# Sus scrofa XP_020924205.1 guanine nucleotide-binding protein G(i) subunit alpha-2 isoform X1

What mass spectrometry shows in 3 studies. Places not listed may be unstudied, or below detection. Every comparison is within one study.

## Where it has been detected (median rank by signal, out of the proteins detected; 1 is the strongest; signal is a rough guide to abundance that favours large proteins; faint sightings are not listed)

  muscle satellite cells | no. 470 of 2700 (1 study)
  skeletal muscle (thigh) | no. 590 of 1700 (1 study)
  heart | no. 520 of 1300 (2 studies, 490 to 550)
  skeletal muscle (upper arm) | no. 650 of 1600 (1 study)
  skeletal muscle | no. 700 of 1800 (2 studies, 580 to 820)